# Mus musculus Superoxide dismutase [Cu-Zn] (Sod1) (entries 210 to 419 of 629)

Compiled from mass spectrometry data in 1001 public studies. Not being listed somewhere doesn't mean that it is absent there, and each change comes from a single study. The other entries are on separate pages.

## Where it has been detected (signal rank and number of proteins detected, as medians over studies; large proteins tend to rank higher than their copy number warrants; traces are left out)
- retina [no. 200 of 3100 (15 studies, middle half 100 to 280)]
- LSK hematopoietic stem and progenitor cells [no. 140 of 1500 (1 study)]
- renal proximal tubule cells [no. 170 of 2000 (1 study)]
- MutuDC cells [no. 300 of 6400 (1 study)]
- NIH-3T3 cells [no. 250 of 4100 (10 studies, middle half 170 to 550)]
- caudate putamen [no. 150 of 1500 (1 study)]
- colon epithelial cells [no. 270 of 4700 (5 studies, 150 to 2400)]
- fetal liver HSPCs [no. 240 of 3800 (1 study)]
- colon enterocytes [no. 150 of 1500 (1 study)]
- forebrain [no. 270 of 4700 (2 studies, 57 to 480)]
- splenic CD4+ T cells [no. 160 of 1700 (1 study)]
- colon (Mus musculus with Citrobacter rodentium) [no. 280 of 4700 (1 study)]
- muscle stem cells [no. 310 of 5900 (2 studies, 48 to 580)]
- liver endothelial cells [no. 260 of 4100 (1 study)]
- heart [no. 240 of 3400 (38 studies, middle half 150 to 400)]
- spinal cord stem cell cultures [no. 290 of 4900 (1 study)]
- mesangial cells [no. 240 of 3500 (1 study)]
- pancreas [no. 290 of 4800 (4 studies, 110 to 600)]
- hippocampal graft (Homo sapiens with Mus musculus) [no. 380 of 7600 (1 study)]
- MH22a cells [no. 360 of 6300 (1 study)]
- submandibular gland [no. 280 of 3900 (1 study)]
- alveolar type 2 cells [no. 280 of 3700 (1 study)]
- iKras PDAC cells [no. 330 of 5100 (1 study)]
- tear fluid [no. 170 of 1300 (2 studies, 140 to 190)]
- thalamus [no. 330 of 5200 (2 studies, 160 to 500)]
- cornea [no. 140 of 880 (1 study)]
- striatum [no. 320 of 4700 (11 studies, middle half 140 to 670)]
- cultured hippocampal neurons [no. 320 of 4400 (1 study)]
- lens [no. 260 of 3100 (2 studies, 210 to 310)]
- embryo [no. 350 of 5400 (2 studies, 49 to 660)]
- lung tumor-derived cells [no. 210 of 1800 (1 study)]
- monocytic MDSCs [no. 210 of 1900 (1 study)]
- immortalized macrophages [no. 350 of 4900 (1 study)]
- bone marrow-derived dendritic cells [no. 260 of 2900 (2 studies, 230 to 300)]
- neural stem cells [no. 300 of 3600 (4 studies, 100 to 2800)]
- cortical GFP-negative cells [no. 320 of 3900 (2 studies, 300 to 330)]
- Purkinje cells [no. 260 of 2600 (1 study)]
- J774A.1 cells [no. 390 of 5900 (1 study)]
- bone marrow-derived dendritic cells (Mus musculus with Murine coronavirus) [no. 260 of 2600 (1 study)]
- cornea (Mus musculus with Homo sapiens) [no. 150 of 830 (1 study)]
- back skin [no. 310 of 3600 (1 study)]
- spinal cord neural stem cells [no. 380 of 5400 (1 study)]
- activated B cells [no. 460 of 7800 (2 studies, 300 to 630)]
- triceps brachii muscle [no. 240 of 2000 (1 study)]
- tendon [no. 290 of 3000 (2 studies, 220 to 370)]
- right atrium [no. 410 of 5500 (2 studies, 190 to 630)]
- AML12 cells [no. 360 of 4100 (3 studies, 110 to 520)]
- brown adipose tissue [no. 380 of 4500 (10 studies, middle half 78 to 690)]
- T-cell blasts [no. 360 of 4100 (1 study)]
- mixed forebrain culture [no. 330 of 3300 (1 study)]
- pericytes [no. 410 of 5000 (1 study)]
- diaphragm [no. 450 of 6100 (1 study)]
- cortical astrocytes [no. 360 of 3900 (2 studies)]
- pancreatic ductal adenocarcinoma xenograft (Homo sapiens with Mus musculus) [no. 310 of 2800 (1 study)]
- neocortex [no. 420 of 5100 (1 study)]
- proximal colon [no. 460 of 5900 (1 study)]
- heart endothelial cells [no. 170 of 820 (1 study)]
- lung tumor [no. 430 of 5000 (2 studies, 200 to 660)]
- left atrium [no. 450 of 5300 (2 studies, 220 to 680)]
- skeletal muscle endothelial cells [no. 180 of 810 (1 study)]
- hippocampal slice culture [no. 260 of 1800 (1 study)]
- medial prefrontal cortex [no. 320 of 2400 (1 study)]
- CT26 cells [no. 300 of 2100 (1 study)]
- colon epithelium (Mus musculus with Citrobacter rodentium) [no. 520 of 6300 (1 study)]
- flexor digitorum brevis muscle [no. 270 of 1700 (1 study)]
- trachea [no. 240 of 1300 (1 study)]
- ascites [no. 260 of 1500 (2 studies, 250 to 270)]
- blood plasma (Mus musculus with Candida albicans) [no. 150 of 450 (1 study)]
- Hoxb8-FL cells [no. 350 of 2600 (1 study)]
- hippocampal neurons [no. 600 of 7300 (2 studies, 130 to 1100)]
- muscle [no. 410 of 3500 (3 studies, 170 to 880)]
- aortic arch [no. 310 of 1900 (2 studies, 180 to 440)]
- bone marrow stromal cells [no. 200 of 800 (1 study)]
- cardiomyocytes [no. 280 of 1600 (4 studies, 210 to 330)]
- activated splenocytes [no. 510 of 5000 (1 study)]
- peritoneal fluid [no. 91 of 160 (1 study)]
- frontal cortex [no. 470 of 4000 (2 studies, 12 to 920)]
- leukemia stem cells [no. 580 of 6100 (2 studies, 210 to 950)]
- small intestine epithelium [no. 490 of 4200 (2 studies, 280 to 690)]
- MEF cells [no. 540 of 5100 (1 study)]
- adult worm (Schistosoma mansoni with Mus musculus) [no. 270 of 1300 (1 study)]
- Th2 cells [no. 640 of 7200 (2 studies, 150 to 1100)]
- astrocytes [no. 630 of 6800 (2 studies, 74 to 1200)]
- feces (microbial community with Mus musculus) [no. 180 of 530 (2 studies, 75 to 280)]
- distal colon [no. 600 of 6000 (1 study)]
- induced regulatory T cells [no. 480 of 3800 (1 study)]
- pre-B cells [no. 430 of 3000 (2 studies, 29 to 830)]
- Y1 cells [no. 460 of 3400 (1 study)]
- synovial fluid [no. 350 of 2000 (1 study)]
- hematopoietic stem cells [no. 320 of 1500 (3 studies, 300 to 1400)]
- gastric epithelial cells [no. 550 of 4400 (1 study)]
- pulmonary artery smooth muscle cells [no. 390 of 2200 (1 study)]
- blood progenitor cells [no. 770 of 8300 (1 study)]
- embryo head [no. 730 of 7400 (1 study)]
- feces (Mus musculus with microbial community) [no. 110 of 170 (1 study)]
- efferent mesenteric lymph [no. 160 of 350 (1 study)]
- subcutaneous adipose tissue [no. 690 of 6200 (2 studies, 640 to 750)]
- amniotic fluid [no. 210 of 530 (1 study)]
- γδT17 cells [no. 700 of 6100 (1 study)]
- tail tendon [no. 440 of 2300 (1 study)]
- intestinal juice [no. 180 of 360 (1 study)]
- embryonic heart ventricle [no. 210 of 500 (1 study)]
- blood plasma [no. 270 of 840 (10 studies, middle half 230 to 430)]
- lymph node T cells [no. 790 of 7000 (1 study)]
- ventral tegmental area [no. 540 of 3200 (1 study)]
- mini-oocytes [no. 750 of 6000 (1 study)]
- dorsal root ganglion macrophages [no. 420 of 1900 (1 study)]
- forepaw [no. 600 of 3500 (1 study)]
- carotid artery [no. 180 of 300 (1 study)]
- primary hepatocytes [no. 730 of 4900 (2 studies, 2 to 1400)]
- kidney medullary cells [no. 680 of 4200 (1 study)]
- feces [no. 250 of 560 (2 studies, 49 to 450)]
- mIMCD-3 cells [no. 750 of 5100 (2 studies, 84 to 1400)]
- liver-recruited macrophages [no. 720 of 4600 (1 study)]
- lens fiber cells [no. 510 of 2300 (1 study)]
- large intestine [no. 920 of 7300 (1 study)]
- blood serum [no. 250 of 520 (5 studies, 110 to 500)]
- rectus femoris muscle [no. 570 of 2700 (1 study)]
- TtT/GF cells [no. 490 of 2000 (1 study)]
- head [no. 870 of 5800 (1 study)]
- pancreatic beta cells [no. 610 of 2700 (2 studies, 16 to 1200)]
- lacrimal gland [no. 470 of 1500 (1 study)]
- midbrain [no. 890 of 5100 (1 study)]
- ileum (Mus musculus with Schistosoma mansoni) [no. 410 of 1100 (1 study)]
- tenocytes [no. 1000 of 6200 (1 study)]
- MIN6 cells [no. 960 of 5600 (2 studies, 49 to 1900)]
- kidney cortex [no. 530 of 1700 (2 studies, 230 to 840)]
- naive CD4+ T cells [no. 780 of 3500 (4 studies, 120 to 1500)]
- lymph node fibroblastic reticular cells [no. 700 of 2800 (1 study)]
- Th17 cells [no. 920 of 4600 (2 studies, 200 to 1600)]
- lung neutrophils [no. 860 of 4000 (2 studies, 840 to 880)]
- hippocampal CA pyramidal cell layer [no. 850 of 3800 (1 study)]
- kidney abscess (Mus musculus with Staphylococcus aureus) [no. 640 of 2100 (1 study)]
- aortic root [no. 700 of 2400 (1 study)]
- blood myeloid cells [no. 1100 of 6000 (1 study)]
- B cells [no. 1100 of 6000 (3 studies, 160 to 3000)]
- bone marrow neutrophils [no. 890 of 3700 (4 studies, 250 to 1500)]
- nucleus pulposus [no. 960 of 4300 (1 study)]
- ileum [no. 600 of 1600 (3 studies, 390 to 640)]
- spleen T cells [no. 870 of 3300 (1 study)]
- KPK cells [no. 920 of 3700 (1 study)]
- type II pneumocytes [no. 630 of 1600 (1 study)]
- dentate gyrus granule cell layer [no. 960 of 3700 (1 study)]
- superior mesenteric artery [no. 820 of 2400 (1 study)]
- LLC cells [no. 1200 of 5500 (1 study)]
- muscle satellite cells [no. 880 of 2700 (1 study)]
- hepatocellular carcinoma tumor [no. 570 of 1100 (1 study)]
- B16 cells [no. 1300 of 5600 (1 study)]
- spinal cord macrophages [no. 1600 of 8400 (1 study)]
- fibroblasts [no. 1500 of 6400 (2 studies, 940 to 2000)]
- cardiac outflow tract [no. 1500 of 6200 (1 study)]
- skeletal muscle fibers [no. 830 of 1700 (2 studies, 670 to 1000)]
- abscess interface (Mus musculus with Staphylococcus aureus) [no. 1100 of 2200 (1 study)]
- reticulocytes [no. 1100 of 2000 (1 study)]
- lung adenocarcinoma cells [no. 2200 of 5500 (1 study)]
- forebrain excitatory neurons [no. 2200 of 4700 (1 study)]
- KP-1 cells [no. 2000 of 3600 (1 study)]
- lung fibroblasts [no. 2800 of 7100 (1 study)]
- activated CD4+ T cells [no. 2400 of 4600 (2 studies, 2100 to 2800)]
- CLU177 cells [no. 2700 of 4100 (1 study)]
- ML-1 cells [no. 3500 of 7000 (1 study)]
- mammary xenograft tumor (Homo sapiens with Mus musculus) [no. 4300 of 8100 (1 study)]
- cortical neurons (Mus musculus with West Nile virus) [no. 3400 of 4800 (1 study)]
- B16-F10 cells [no. 4900 of 7400 (1 study)]

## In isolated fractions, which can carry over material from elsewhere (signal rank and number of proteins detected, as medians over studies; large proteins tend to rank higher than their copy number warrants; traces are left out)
- MIN6 cells, culture medium [no. 6 of 1100 (1 study)]
- liver, membranes [no. 25 of 3500 (1 study)]
- lung, soluble fraction [no. 20 of 1900 (1 study)]
- liver, cytoplasm [no. 39 of 6600 (1 study)]
- dental epithelium, nucleus [no. 26 of 2000 (1 study)]
- cerebral cortex, cytosol [no. 53 of 8200 (1 study)]
- gonadal white adipocytes, culture medium [no. 57 of 6900 (1 study)]
- hippocampus, cytosol [no. 63 of 7800 (1 study)]
- lung, insoluble fraction [no. 32 of 2000 (1 study)]
- C2C12 myotubes, culture medium [no. 28 of 1200 (1 study)]
- primary hepatocytes, culture medium [no. 47 of 2900 (1 study)]
- hepatocytes, culture medium [no. 33 of 1400 (1 study)]
- cortical neuron neurites, neurites [no. 68 of 4500 (1 study)]
- mesothelial cells, cytosol [no. 69 of 4200 (1 study)]
- striatum, extracellular vesicles [no. 30 of 790 (1 study)]
- cortical cultures, culture medium (Mus musculus with Human alphaherpesvirus 1) [no. 55 of 2600 (1 study)]
- fibroblasts, culture medium [no. 49 of 1900 (2 studies, 25 to 73)]
- pancreatic cancer cells, culture medium [no. 60 of 2800 (1 study)]
- mast cells, secretome [no. 21 of 340 (1 study)]
- cortical cultures, culture medium [no. 60 of 2500 (1 study)]
- embryonic stem cells, cytosol [no. 70 of 3300 (1 study)]
- astrocytes, culture medium [no. 72 of 3400 (1 study)]
- brain microvessels, microvascular fragments [no. 120 of 9100 (1 study)]
- Melan-a cells, culture medium [no. 40 of 850 (1 study)]
- RAW264.7 cells, culture medium [no. 36 of 680 (1 study)]
- embryonic fibroblasts, culture medium [no. 82 of 2300 (2 studies, 16 to 150)]
- small intestinal epithelial cells, cytosol [no. 120 of 4900 (1 study)]
- mast cell intracellular traps, secretome [no. 37 of 440 (1 study)]
- retina photoreceptor segments, photoreceptor segments [no. 98 of 3000 (1 study)]
- retina outer nuclear layer, outer nuclear layer [no. 100 of 3200 (1 study)]
- 8661 pancreatic cancer cells, culture medium [no. 95 of 2600 (1 study)]
- Tm1 cells, culture medium [no. 57 of 940 (1 study)]
- C2C12 cells, cytoplasm [no. 160 of 6900 (1 study)]
- skeletal muscle, soluble fraction [no. 100 of 3100 (1 study)]
- cortical neurons, axons [no. 65 of 1100 (1 study)]
- cytotoxic T cells, culture medium [no. 65 of 1000 (1 study)]
- brain, extracellular vesicles [no. 84 of 1700 (4 studies, 49 to 320)]
- 9091 pancreatic cancer cells, culture medium [no. 110 of 2700 (1 study)]
- bone marrow neutrophils, neutrophil extracellular traps [no. 150 of 4600 (1 study)]
- stem cells, chromatin [no. 150 of 4300 (1 study)]
- skeletal muscle, cytosol [no. 87 of 1500 (1 study)]
- Neuro-2a cells, soluble fraction [no. 83 of 1300 (1 study)]
- feces, extracellular proteins (Mus musculus with microbial community) [no. 47 of 370 (1 study)]
- primary neurons, culture medium [no. 57 of 470 (1 study)]
- brain endothelial cells, culture medium [no. 130 of 2000 (1 study)]
- iKras PDAC cells, OOPS organic phase [no. 150 of 2600 (1 study)]